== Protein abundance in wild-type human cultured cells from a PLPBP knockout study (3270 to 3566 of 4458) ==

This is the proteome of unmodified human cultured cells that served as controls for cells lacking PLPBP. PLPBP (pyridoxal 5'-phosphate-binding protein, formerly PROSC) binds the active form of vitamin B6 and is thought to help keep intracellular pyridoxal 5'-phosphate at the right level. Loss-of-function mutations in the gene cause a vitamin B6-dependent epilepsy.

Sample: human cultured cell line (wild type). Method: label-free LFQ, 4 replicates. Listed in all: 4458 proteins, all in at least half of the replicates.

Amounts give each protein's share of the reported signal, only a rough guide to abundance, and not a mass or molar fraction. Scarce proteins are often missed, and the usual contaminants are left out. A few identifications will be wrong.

rank	gene	protein	share (ppm)	found_in
3270	MORC3	MORC family CW-type zinc finger protein 3	17	4/4
3271	TFB1M	Dimethyladenosine transferase 1, mitochondrial	17	4/4
3272	UPF3B	Regulator of nonsense transcripts 3B	17	3/4
3273	ACBD5	Acyl-CoA-binding domain-containing protein 5	17	4/4
3274	GM2A	Ganglioside GM2 activator	17	4/4
3275	PLXNB2	Plexin-B2	17	4/4
3276	HS2ST1	Heparan sulfate 2-O-sulfotransferase 1	17	4/4
3277	USP34	Ubiquitin carboxyl-terminal hydrolase 34	17	4/4
3278	NBN	Nibrin	17	4/4
3279	VPS33B	Vacuolar protein sorting-associated protein 33B	17	4/4
3280	SAMD4B	Protein Smaug homolog 2	17	4/4
3281	ACSF3	Malonate--CoA ligase ACSF3, mitochondrial	17	4/4
3282	TMED8	Protein TMED8	17	4/4
3283	NECTIN2	Nectin-2	17	4/4
3284	PCCB	Propionyl-CoA carboxylase beta chain, mitochondrial	17	4/4
3285	SYNRG	Synergin gamma	17	4/4
3286	PPP4R1	Serine/threonine-protein phosphatase 4 regulatory subunit 1	17	4/4
3287	ASB6	Ankyrin repeat and SOCS box protein 6	17	4/4
3288	PACS1	Phosphofurin acidic cluster sorting protein 1	17	4/4
3289	ENDOG	Endonuclease G, mitochondrial	17	4/4
3290	NAT10	RNA cytidine acetyltransferase	17	4/4
3291	CDK7	Cyclin-dependent kinase 7	17	4/4
3292	GOLPH3L	Golgi phosphoprotein 3-like	17	4/4
3293	ANK2	Ankyrin-2	17	2/4
3294	RNF2	E3 ubiquitin-protein ligase RING2	17	4/4
3295	TRAPPC2L	Trafficking protein particle complex subunit 2-like protein	17	4/4
3296	MAP7D1	MAP7 domain-containing protein 1	17	4/4
3297	POLR3H	DNA-directed RNA polymerase III subunit RPC8	17	4/4
3298	NCOR1	Nuclear receptor corepressor 1	17	4/4
3299	ROMO1	Reactive oxygen species modulator 1	17	4/4
3300	AGPAT5	1-acyl-sn-glycerol-3-phosphate acyltransferase epsilon	17	3/4
3301	ZMYM4	Zinc finger MYM-type protein 4	17	4/4
3302	TARBP1	tRNA (guanosine(18)-2'-O)-methyltransferase TARBP1	17	4/4
3303	VPS50	Syndetin	17	4/4
3304	TXNL4A	Thioredoxin-like protein 4A	17	3/4
3305	XAB2	Pre-mRNA-splicing factor SYF1	17	4/4
3306	NME3	Nucleoside diphosphate kinase 3	17	4/4
3307	AHNAK	Neuroblast differentiation-associated protein AHNAK	17	4/4
3308	TOPBP1	DNA topoisomerase 2-binding protein 1	17	4/4
3309	ZNF703	Zinc finger protein 703	17	4/4
3310	NACC1	Nucleus accumbens-associated protein 1	17	4/4
3311	RAVER2	Ribonucleoprotein PTB-binding 2	17	4/4
3312	MLF2	Myeloid leukemia factor 2	17	4/4
3313	UBL7	Ubiquitin-like protein 7	17	4/4
3314	EIF4ENIF1	Eukaryotic translation initiation factor 4E transporter	17	4/4
3315	GPSM1	G-protein-signaling modulator 1	17	3/4
3316	PDE6D	Retinal rod rhodopsin-sensitive cGMP 3',5'-cyclic phosphodiesterase subunit delta	17	3/4
3317	IFT81	Intraflagellar transport protein 81 homolog	17	4/4
3318	UBR7	Putative E3 ubiquitin-protein ligase UBR7	17	4/4
3319	BOP1	Ribosome biogenesis protein BOP1	17	4/4
3320	CCDC97	Coiled-coil domain-containing protein 97	17	4/4
3321	NAA35	N-alpha-acetyltransferase 35, NatC auxiliary subunit	17	4/4
3322	KIAA1143	Uncharacterized protein KIAA1143	17	4/4
3323	LSM14B	Protein LSM14 homolog B	16	3/4
3324	PCCA	Propionyl-CoA carboxylase alpha chain, mitochondrial	16	4/4
3325	AFF4	AF4/FMR2 family member 4	16	4/4
3326	RB1	Retinoblastoma-associated protein	16	3/4
3327	IFT56	Intraflagellar transport protein 56	16	4/4
3328	C2orf49	Ashwin	16	4/4
3329	NUDT16	U8 snoRNA-decapping enzyme	16	4/4
3330	ABCF3	ATP-binding cassette sub-family F member 3	16	4/4
3331	STAM2	Signal transducing adapter molecule 2	16	4/4
3332	RAB24	Ras-related protein Rab-24	16	4/4
3333	ADD2	Beta-adducin	16	4/4
3334	PELP1	Proline-, glutamic acid- and leucine-rich protein 1	16	3/4
3335	ASS1	Argininosuccinate synthase	16	4/4
3336	GGA2	ADP-ribosylation factor-binding protein GGA2	16	4/4
3337	IAH1	Isoamyl acetate-hydrolyzing esterase 1 homolog	16	4/4
3338	TYSND1	Peroxisomal leader peptide-processing protease	16	4/4
3339	TRMT5	tRNA (guanine(37)-N(1))-methyltransferase	16	4/4
3340	DAG1	Dystroglycan 1	16	4/4
3341	COX15	Heme A synthase COX15	16	4/4
3342	TBPL1	TATA box-binding protein-like 1	16	4/4
3343	AKAP13	A-kinase anchor protein 13	16	4/4
3344	ALDH1L1	Cytosolic 10-formyltetrahydrofolate dehydrogenase	16	4/4
3345	AHCYL2	Adenosylhomocysteinase 3	16	4/4
3346	CHEK1	Serine/threonine-protein kinase Chk1	16	4/4
3347	SYNE2	Nesprin-2	16	4/4
3348	CACUL1	CDK2-associated and cullin domain-containing protein 1	16	4/4
3349	SMAP2	Stromal membrane-associated protein 2	16	4/4
3350	MPRIP	Myosin phosphatase Rho-interacting protein	16	4/4
3351	DNPEP	Aspartyl aminopeptidase	16	4/4
3352	QRSL1	Glutamyl-tRNA(Gln) amidotransferase subunit A, mitochondrial	16	4/4
3353	ATP2B4	Plasma membrane calcium-transporting ATPase 4	16	4/4
3354	PPT2	Lysosomal thioesterase PPT2	16	3/4
3355	YRDC	Threonylcarbamoyl-AMP synthase	16	4/4
3356	CRLF3	Cytokine receptor-like factor 3	16	4/4
3357	SRPK2	SRSF protein kinase 2	16	4/4
3358	CDIPT	CDP-diacylglycerol--inositol 3-phosphatidyltransferase	16	4/4
3359	APAF1	Apoptotic protease-activating factor 1	16	4/4
3360	GNAI2	Guanine nucleotide-binding protein G(i) subunit alpha-2	16	4/4
3361	MGAT2	Alpha-1,6-mannosyl-glycoprotein 2-beta-N-acetylglucosaminyltransferase	16	3/4
3362	ATP1B1	Sodium/potassium-transporting ATPase subunit beta-1	16	3/4
3363	ARHGEF7	Rho guanine nucleotide exchange factor 7	16	4/4
3364	COQ8B	Atypical kinase COQ8B, mitochondrial	16	4/4
3365	RAB32	Ras-related protein Rab-32	16	4/4
3366	C17orf75	Protein Njmu-R1	16	4/4
3367	CDK2AP1	Cyclin-dependent kinase 2-associated protein 1	16	3/4
3368	MKKS	Alternative protein MKKS	16	4/4
3369	DHPS	Deoxyhypusine synthase	16	4/4
3370	MIER1	Mesoderm induction early response protein 1	16	4/4
3371	SLC39A10	Zinc transporter ZIP10	16	4/4
3372	AP1S1	AP-1 complex subunit sigma-1A	16	4/4
3373	CYP20A1	Cytochrome P450 20A1	16	4/4
3374	PEX5	Peroxisomal targeting signal 1 receptor	16	4/4
3375	HAUS1	HAUS augmin-like complex subunit 1	16	3/4
3376	METTL2A	tRNA N(3)-cytidine methyltransferase METTL2A	16	4/4
3377	BMS1	Ribosome biogenesis protein BMS1 homolog	16	4/4
3378	SPAG5	Sperm-associated antigen 5	16	4/4
3379	CDC16	Cell division cycle protein 16 homolog	16	4/4
3380	BRAP	BRCA1-associated protein	16	4/4
3381	SEPTIN10	Septin-10	16	4/4
3382	PWP1	Periodic tryptophan protein 1 homolog	16	4/4
3383	ZCCHC8	Zinc finger CCHC domain-containing protein 8	15	4/4
3384	BCAS3	BCAS3 microtubule associated cell migration factor	15	4/4
3385	PIK3C3	Phosphatidylinositol 3-kinase catalytic subunit type 3	15	4/4
3386	WASHC3	WASH complex subunit 3	15	4/4
3387	NME7	Nucleoside diphosphate kinase homolog 7	15	3/4
3388	GATD1	Glutamine amidotransferase-like class 1 domain-containing protein 1	15	4/4
3389	NT5C3B	7-methylguanosine phosphate-specific 5'-nucleotidase	15	4/4
3390	CRAT	Carnitine O-acetyltransferase	15	4/4
3391	DHCR7	7-dehydrocholesterol reductase	15	4/4
3392	OXSM	3-oxoacyl-[acyl-carrier-protein] synthase, mitochondrial	15	4/4
3393	STX17	Syntaxin-17	15	4/4
3394	URI1	Unconventional prefoldin RPB5 interactor 1	15	4/4
3395	ARHGAP35	Rho GTPase-activating protein 35	15	4/4
3396	PRRC2B	Protein PRRC2B	15	4/4
3397	JAGN1	Protein jagunal homolog 1	15	4/4
3398	TBC1D5	TBC1 domain family member 5	15	4/4
3399	C1orf52	UPF0690 protein C1orf52	15	4/4
3400	TMT1A	Thiol S-methyltransferase TMT1A	15	3/4
3401	DDX24	ATP-dependent RNA helicase DDX24	15	4/4
3402	AKT2	RAC-beta serine/threonine-protein kinase	15	3/4
3403	H2AZ2/H2AZ1	Histone H2A.V	15	4/4
3404	RNF25	E3 ubiquitin-protein ligase RNF25	15	4/4
3405	NAA16	N-alpha-acetyltransferase 16, NatA auxiliary subunit	15	4/4
3406	TPD52L1	Tumor protein D53	15	3/4
3407	TRMT2A	tRNA (uracil-5-)-methyltransferase homolog A	15	4/4
3408	RALGAPA1	Ral GTPase-activating protein subunit alpha-1	15	3/4
3409	TBC1D9B	TBC1 domain family member 9B	15	4/4
3410	LYRM4	LYR motif-containing protein 4	15	4/4
3411	FNDC3A	Fibronectin type-III domain-containing protein 3A	15	4/4
3412	PCID2	PCI domain-containing protein 2	15	4/4
3413	TNIK	TRAF2 and NCK-interacting protein kinase	15	4/4
3414	NHEJ1	Non-homologous end-joining factor 1	15	4/4
3415	B3GLCT	Beta-1,3-glucosyltransferase	15	4/4
3416	SAFB	Scaffold attachment factor B1	15	4/4
3417	SURF2	Surfeit locus protein 2	15	4/4
3418	DCK	Deoxycytidine kinase	15	4/4
3419	ARHGEF18	Rho guanine nucleotide exchange factor 18	15	4/4
3420	GEMIN8	Gem-associated protein 8	15	4/4
3421	DST	Dystonin	15	4/4
3422	TMEM214	Transmembrane protein 214	15	4/4
3423	TTC19	Tetratricopeptide repeat protein 19, mitochondrial	15	4/4
3424	DAD1	Dolichyl-diphosphooligosaccharide--protein glycosyltransferase subunit DAD1	15	3/4
3425	RAB6B	Ras-related protein Rab-6B	15	4/4
3426	WDR13	WD repeat-containing protein 13	15	4/4
3427	EXOSC1	Exosome complex component CSL4	15	4/4
3428	TRIAP1	TP53-regulated inhibitor of apoptosis 1	15	4/4
3429	PCNT	Pericentrin	15	4/4
3430	TRIP4	Activating signal cointegrator 1	15	3/4
3431	QSER1	Glutamine and serine-rich protein 1	15	4/4
3432	NUP58	Nucleoporin p58/p45	15	4/4
3433	ENPP1	Ectonucleotide pyrophosphatase/phosphodiesterase family member 1	15	4/4
3434	DTNA/DTNB	Dystrobrevin alpha	15	4/4
3435	TUT4	Terminal uridylyltransferase 4	15	3/4
3436	NOA1	Nitric oxide-associated protein 1	15	4/4
3437	PPIP5K2	Inositol hexakisphosphate and diphosphoinositol-pentakisphosphate kinase 2	15	4/4
3438	THNSL1	Threonine synthase-like 1	15	4/4
3439	EIPR1	EARP and GARP complex-interacting protein 1	15	4/4
3440	NOL9	Polynucleotide 5'-hydroxyl-kinase NOL9	15	4/4
3441	SMC6	Structural maintenance of chromosomes protein 6	15	4/4
3442	ASF1A	Histone chaperone ASF1A	15	2/4
3443	LANCL2	LanC-like protein 2	15	4/4
3444	OSTC	Oligosaccharyltransferase complex subunit OSTC	15	4/4
3445	CD47	Leukocyte surface antigen CD47	15	3/4
3446	TMEM106B	Transmembrane protein 106B	15	4/4
3447	PHAX	Phosphorylated adapter RNA export protein	15	4/4
3448	ZNHIT6	Box C/D snoRNA protein 1	15	4/4
3449	HMGA1	High mobility group protein HMG-I/HMG-Y	15	3/4
3450	METTL1	tRNA (guanine-N(7)-)-methyltransferase	15	4/4
3451	STX8	Syntaxin-8	15	4/4
3452	CLCC1	Chloride channel CLIC-like protein 1	15	3/4
3453	RAB3A	Ras-related protein Rab-3A	15	4/4
3454	NUP85	Nuclear pore complex protein Nup85	14	4/4
3455	RABEPK	Rab9 effector protein with kelch motifs	14	4/4
3456	GXYLT1	Glucoside xylosyltransferase 1	14	4/4
3457	MAP2K7	Dual specificity mitogen-activated protein kinase kinase 7	14	4/4
3458	TIMM10B	Mitochondrial import inner membrane translocase subunit Tim10 B	14	4/4
3459	TFB2M	Dimethyladenosine transferase 2, mitochondrial	14	4/4
3460	GLG1	Golgi apparatus protein 1	14	4/4
3461	SCRN2	Secernin-2	14	3/4
3462	GFM2	Ribosome-releasing factor 2, mitochondrial	14	4/4
3463	ASAH1	Acid ceramidase	14	4/4
3464	SMC5	Structural maintenance of chromosomes protein 5	14	4/4
3465	HDHD3	Haloacid dehalogenase-like hydrolase domain-containing protein 3	14	4/4
3466	HSPA12A	Heat shock 70 kDa protein 12A	14	4/4
3467	PRKD2	Serine/threonine-protein kinase D2	14	4/4
3468	ARID3A	AT-rich interactive domain-containing protein 3A	14	4/4
3469	KNL1	Outer kinetochore KNL1 complex subunit KNL1	14	4/4
3470	SSU72	RNA polymerase II subunit A C-terminal domain phosphatase SSU72	14	4/4
3471	TP53BP1	TP53-binding protein 1	14	4/4
3472	GDAP1	Ganglioside-induced differentiation-associated protein 1	14	4/4
3473	PBX1	Pre-B-cell leukemia transcription factor 1	14	4/4
3474	DOCK1	Dedicator of cytokinesis protein 1	14	4/4
3475	EXOC6B	Exocyst complex component 6B	14	4/4
3476	RAD51	DNA repair protein RAD51 homolog 1	14	4/4
3477	RAP2C	Ras-related protein Rap-2c	14	3/4
3478	TNRC6B	Trinucleotide repeat-containing gene 6B protein	14	4/4
3479	ESS2	Splicing factor ESS-2 homolog	14	4/4
3480	MLST8	Target of rapamycin complex subunit LST8	14	3/4
3481	ERVK3-1	Endogenous retrovirus group K3 member 1	14	4/4
3482	VAV2	Guanine nucleotide exchange factor VAV2	14	4/4
3483	RBBP6	E3 ubiquitin-protein ligase RBBP6	14	4/4
3484	CHM	Rab proteins geranylgeranyltransferase component A 1	14	4/4
3485	FTSJ3	pre-rRNA 2'-O-ribose RNA methyltransferase FTSJ3	14	4/4
3486	GPAA1	GPI-anchor transamidase component GPAA1	14	4/4
3487	ADAM10	Disintegrin and metalloproteinase domain-containing protein 10	14	4/4
3488	FOXRED2	FAD-dependent oxidoreductase domain-containing protein 2	14	4/4
3489	PRKAR2B	cAMP-dependent protein kinase type II-beta regulatory subunit	14	4/4
3490	ALG13	UDP-N-acetylglucosamine transferase subunit ALG13	14	4/4
3491	AMFR	E3 ubiquitin-protein ligase AMFR	14	4/4
3492	CNNM3	Metal transporter CNNM3	14	4/4
3493	DCUN1D1	DCN1-like protein 1	14	4/4
3494	SMAP1	Stromal membrane-associated protein 1	14	4/4
3495	MKLN1	Muskelin	14	4/4
3496	TAOK2	Serine/threonine-protein kinase TAO2	14	3/4
3497	TUBA1A/TUBA3D/TUBA3C	Tubulin alpha-1A chain	14	4/4
3498	VPS18	Vacuolar protein sorting-associated protein 18 homolog	14	4/4
3499	HECTD3	E3 ubiquitin-protein ligase HECTD3	14	4/4
3500	C0LQF2	Deoxyribonuclease-2-alpha	14	2/4
3501	BCOR	BCL-6 corepressor	14	4/4
3502	ALG8	Dolichyl pyrophosphate Glc1Man9GlcNAc2 alpha-1,3-glucosyltransferase	14	3/4
3503	BOD1	Biorientation of chromosomes in cell division protein 1	14	3/4
3504	CDK5RAP2	CDK5 regulatory subunit-associated protein 2	14	4/4
3505	SLMAP	Sarcolemmal membrane-associated protein	14	4/4
3506	HAUS4	HAUS augmin-like complex subunit 4	14	4/4
3507	TMEM165	Putative divalent cation/proton antiporter TMEM165	14	4/4
3508	TPMT	Thiopurine S-methyltransferase	14	3/4
3509	SNX17	Sorting nexin-17	14	4/4
3510	ABHD12	Lysophosphatidylserine lipase ABHD12	14	4/4
3511	EPB41L5	Band 4.1-like protein 5	14	4/4
3512	OTUD4	OTU domain-containing protein 4	14	4/4
3513	TRMT10A	tRNA methyltransferase 10 homolog A	14	3/4
3514	RTL8C/RTL8B	Retrotransposon Gag-like protein 8C	14	4/4
3515	ANO10	Anoctamin-10	14	4/4
3516	TMEM38B	Trimeric intracellular cation channel type B	14	4/4
3517	XRCC4	DNA repair protein XRCC4	14	4/4
3518	SMYD5	Protein-lysine N-trimethyltransferase SMYD5	14	4/4
3519	MED11	Mediator of RNA polymerase II transcription subunit 11	14	4/4
3520	HLCS	Biotin--protein ligase	14	4/4
3521	STK38	Serine/threonine-protein kinase 38	14	4/4
3522	BRAT1	Integrator complex assembly factor BRAT1	14	4/4
3523	MTARC2	Mitochondrial amidoxime reducing component 2	14	4/4
3524	SRR	Serine racemase	13	4/4
3525	ABCC4	ATP-binding cassette sub-family C member 4	13	4/4
3526	PPP3CB	Serine/threonine-protein phosphatase 2B catalytic subunit beta isoform	13	4/4
3527	GEMIN2	Gem-associated protein 2	13	4/4
3528	INTS9	Integrator complex subunit 9	13	4/4
3529	RAB3D	Ras-related protein Rab-3D	13	4/4
3530	PPIC	Peptidyl-prolyl cis-trans isomerase C	13	3/4
3531	MRM3	rRNA methyltransferase 3, mitochondrial	13	4/4
3532	MCCC1	Methylcrotonoyl-CoA carboxylase subunit alpha, mitochondrial	13	4/4
3533	NCKIPSD	NCK-interacting protein with SH3 domain	13	4/4
3534	AP1S2	AP-1 complex subunit sigma-2	13	4/4
3535	LGALS3BP	Galectin-3-binding protein	13	3/4
3536	CTU2	Cytoplasmic tRNA 2-thiolation protein 2	13	4/4
3537	SRSF9	Serine/arginine-rich splicing factor 9	13	3/4
3538	NCAPH2	Condensin-2 complex subunit H2	13	3/4
3539	PPM1E	Protein phosphatase 1E	13	4/4
3540	ABCB1	ATP-dependent translocase ABCB1	13	4/4
3541	ETNK1	Ethanolamine kinase 1	13	3/4
3542	CLCN7	H(+)/Cl(-) exchange transporter 7	13	4/4
3543	CXXC1	CXXC-type zinc finger protein 1	13	4/4
3544	BCR	Breakpoint cluster region protein	13	4/4
3545	CXorf38	Uncharacterized protein CXorf38	13	4/4
3546	NDRG2	Protein NDRG2	13	4/4
3547	MAP7D2	MAP7 domain-containing protein 2	13	4/4
3548	GID4	Glucose-induced degradation protein 4 homolog	13	4/4
3549	GNA13	Guanine nucleotide-binding protein subunit alpha-13	13	4/4
3550	SQLE	Squalene monooxygenase	13	4/4
3551	UGT8	2-hydroxyacylsphingosine 1-beta-galactosyltransferase	13	4/4
3552	STOM	Stomatin	13	4/4
3553	BUD31	Protein BUD31 homolog	13	4/4
3554	MRPL54	Large ribosomal subunit protein mL54	13	3/4
3555	ARMH3	Armadillo-like helical domain-containing protein 3	13	4/4
3556	VCPIP1	Deubiquitinating protein VCPIP1	13	4/4
3557	GPRASP2	G-protein coupled receptor-associated sorting protein 2	13	4/4
3558	FOXP4	Forkhead box protein P4	13	3/4
3559	MED14	Mediator of RNA polymerase II transcription subunit 14	13	4/4
3560	AFG2B	ATPase family gene 2 protein homolog B	13	4/4
3561	PCYT2	Ethanolamine-phosphate cytidylyltransferase	13	4/4
3562	NSMCE4A	Non-structural maintenance of chromosomes element 4 homolog A	13	4/4
3563	HMCES	Abasic site processing protein HMCES	13	4/4
3564	LUZP1	Leucine zipper protein 1	13	4/4
3565	TP53I3	Quinone oxidoreductase PIG3	13	4/4
3566	RBFOX1	RNA binding protein fox-1 homolog	13	4/4